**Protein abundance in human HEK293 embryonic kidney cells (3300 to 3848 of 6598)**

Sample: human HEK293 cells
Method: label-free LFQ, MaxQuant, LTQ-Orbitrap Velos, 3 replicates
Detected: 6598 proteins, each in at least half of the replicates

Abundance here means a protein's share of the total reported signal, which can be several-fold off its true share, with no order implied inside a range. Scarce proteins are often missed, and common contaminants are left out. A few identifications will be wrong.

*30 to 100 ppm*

AAGAB
AARS2
ACSF2
ADAM10
ADRM1
AFG2B
AK6
AKT3
ALG1
ANK2
APP
APPBP2
ARHGEF12
ARID2
ARL8B
AVL9
BORCS5
BRAF
C5orf22
C6orf120
CAMK2G
CAMSAP1
CBL
CBR3
CC2D1B
CCDC88A
CCDC9
CCNT1
CD2BP2
CD9
CGN
CHD2
CHMP7
CHPF
CHUK
CIT
CKS1B
CLPTM1
CNNM3
COG2
COPS7B
COPS8
COX16
COX17
COX7A2L
CPNE8
CRLF3
CRYGD
CWF19L1
CWF19L2
CXXC1
CYB5R4
DCAF11
DCTN5
DDA1
DDX56
DECR1
DENND4A
DHCR7
DHRS4
DIS3L
DOCK1
DPH5
DSG2
DUSP11
DUSP3
EDRF1
EEF2K
ELF2
EMC8
ERAP1
ERCC4
ERCC5
ERCC6
ERG28
ETNK1
EZH2
FAHD2A/FAHD2B
FAM169A
FAM193A
FBXO22
FCHO2
FKBP9
FNBP1L
FOCAD
GATAD2A
GDPD1
GLA
GLT8D1
GMPR2
GNAO1
GNB1L
GNB2
GSS
GTF2B
GTF2H1
HAUS4
HAX1
HDHD3
HERC1
HGH1
HLTF
HMCES
HSCB
HTATIP2
HZGJ
IGSF3
INPP5B
INPPL1
IPO8
ITGA2
KCTD15
KIF2C
KLHL7
LIMD1
LIMK2
LIN9
LRATD2
LSM5
LSM6
MAP2K3
MAP4K5
MBNL1
MBOAT7
MELTF
METTL5
MFN1
MFN2
MGAT2
MICALL1
MICU2
MITD1
MOCS2
MOSPD2
MRPL17
MRPL35
MRPL42
MRPL47
MRPL58
MRPS25
MRPS26
MSI2
MSMO1
MTERF3
MTHFS
MTMR12
MTMR2
MVD
MYCBP2
MYEF2
MYOM2
NBEAL2
NCOR1
NDUFA3
NDUFB5
NECAP2
NFU1
NFXL1
NFYA
NIPSNAP2
NSMCE4A
NUDT1
NUF2
NUP58
OGFOD3
ORC5
OSTF1
OTUD4
PACS1
PACSIN3
PAWR
PAXX
PCCA
PCNP
PCYOX1L
PDHX
PDIA5
PDRG1
PEA15
PFDN1
PFN2
PHAF1
PHF8
PHKB
PIKFYVE
PLD3
PLD6
PNPLA6
POLDIP3
POLR1E
POM121C
PPP2R5C
PPP4R1
PRCC
PREB
PRKD2
PRMT3
PTCD1
PTGFRN
PTPRF
PYCR3
QNG1
R3HDM1
RAB24
RALA
RALB
RASAL2
RBM17
REEP5
RELA
RETSAT
RHOG
RHOT2
RIDA
RNF126
RNGTT
RP5-1042K10.7-008
RPE/RPEL1
RPL37
RPTOR
SAP30BP
SAR1B
SCAF4
SDHAF4
SEC62
SELENOO
SENP3
SEPHS2
SETD1A
SGSH
SH3BGRL3
SIN3B
SIRT2
SLC25A4
SLC33A1
SMAP2
SNAP23
SNRPB2
SNX7
SPAST
SPC25
SPECC1L
SPNS1
SQSTM1
SRBD1
SS18
SSU72
STK24
STX12
SURF2
SVIL
TAOK1
TASOR2
THAP12
THOC7
TIMM10
TMEM38B
TMLHE
TMOD3
TMSB15A
TNRC6B
TOX4
TRAPPC1
TRAPPC2L
TRIM27
TRIP11
TRMT10A
TRMT6
TSC1
TSC22D4
TSPAN6
TTC7B
TUBB6
TXNDC17
UBLCP1
UBQLN2
UBQLN4
UQCC3
VAMP3
VIPAS39
VPS36
VWA8
WDR47
WDR59
XIAP
XPC
XPO4
YRDC
ZHX2
ZNF512B
ZNF644

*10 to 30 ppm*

ABCB10
ABI2
ACBD7
ACTR1B
AHCTF1
AKAP13
ALG9
AMMECR1
ANAPC4
ANKMY2
ANKRD28
ANKS1A
ANO10
ANO6
AP1S2
ARL2
ARL2BP
ARL6IP1
ATG5
ATL2
ATP6AP2
ATP6V1F
Chitinase domain-containing protein 1 (B4DN31)
BABAM1
BCAP29
BNIP1
BRD3
BRI3BP
C11orf54
C3orf26
CACNA2D1
CACTIN
CAND2
CANT1
CAPN7
CBX8
CCDC43
CCDC97
CCNB1
CCPG1
CDK16
CHLSN
CHMP5
CIAO2B
CINP
COG3
COX20
CRIPT
CSNK1G3
CWC15
CXorf38
CYFIP2
DCAF8
DDX51
DERA
DFFA
DIAPH3
DIPK2A
DLG3
DNAJC16
DNM1
DOCK6
DUSP9
ECD
ECE1
EHHADH
ELMO2
ELOVL5
EMC4
ENPP1
EPM2AIP1
EPS8
ESRP1
ESS2
EXOSC6
FAHD1
FAM133B
FBXO7
FBXW11
FN1
FRG1
FXN
FXR2
FYCO1
GALNT7
GATAD2B
GCHFR
GEMIN8
GGA3
GNG12
GNL3L
GPN1
GPX8
GSE1
GTPBP3
HACL1
HAUS2
HEATR5B
HINT2
HIRIP3
HMGN2
HOOK3
HPCAL1/HPCA
HPF1
HS2ST1
HSD17B7
IMP4
INPP1
INTS10
INTS7
IRAG2
IRAK1
IRF3
IRS2
ITSN2
IWS1
JMJD1C
KIF13B
KIF3B
KIFAP3
KNL1
KTI12
LAMTOR2
LIPA
LNPEP
LRCH2
LRIF1
LSR
LYRM7
MAPK14
MASTL
MBD2
MECP2
MED19
MMAB
MRPL20
MRPL46
MRPL54
MRPS21
MRPS28
MYADM
NAA40
NCK2
NCOA2
NECAP1
NRDE2
NSD3
NUDCD2
NUP35
NXN
ODR4
OSGEP
OTUD5
OTUD6B
OXSM
PALD1
PANK2
PANX1
PDCD10
PEX5
PIGG
PIK3C3
PIP4K2B
POLR2E
POLR2G
POLR2L
POLR3C
PPIP5K2
PPOX
PPP4R3A
PPP4R3B
PQBP1
PRMT7
PRORP
PRPF18
PTBP2
PTPN13
PTPRS
PTS
PYCR1
PYM1
BJ-HCC-24 tumor antigen (Q9NXW1)
QTRT1
R3HCC1
RAD54L2
RALBP1
RAPGEF6
RAVER2
RBM45
RDH13
RFX1
RICTOR
RMC1
RNF123
RNF25
RNPC3
RP2
RPP38
RPUSD2
RRAGA
RSRC2
RTKN
SARM1
SARS2
SCAMP2
SEC24C
SEC61G
SELENOT
SETX
SHPRH
SIGMAR1
SIK3
SIRT1
SIX4
SLMAP
SMG6
SMN1
SNAP29
SNX30
SPAG7
SPIN1
STK10
STRIP1
SUPT7L
SURF6
TAF5
TAP1
TBC1D9B
TCF25
TERF2
TERF2IP
TFB2M
TGFBRAP1
THEM6
TIMM21
TLK1
TMEM214
TMEM9
TOM1
TOM1L1
TRIR
TUBGCP6
UBL7
UIMC1
USP1
UTP23
VANGL1
VPS41
WDR45B
WDSUB1
WIZ
YBX3
ZFYVE16
ZGPAT
ZNF280C
ZNF592
ZNF830
ZWILCH